Plasmodium falciparum PF3D7_1037700 (Enhancer of rudimentary homolog)

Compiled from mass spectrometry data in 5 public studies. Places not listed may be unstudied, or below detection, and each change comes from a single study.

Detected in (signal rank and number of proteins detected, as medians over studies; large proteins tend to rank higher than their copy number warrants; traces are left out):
* asexual blood stage (Plasmodium falciparum with Homo sapiens): no. 1100 of 5900 (1 study)
* gametocytes: no. 1500 of 4700 (1 study)
* cultured cells: no. 1500 of 3800 (2 studies, 700 to 2300)
* stage V gametocytes: no. 1300 of 2300 (1 study)
* cultured cells (Plasmodium falciparum with Homo sapiens): no. 1700 of 2500 (1 study)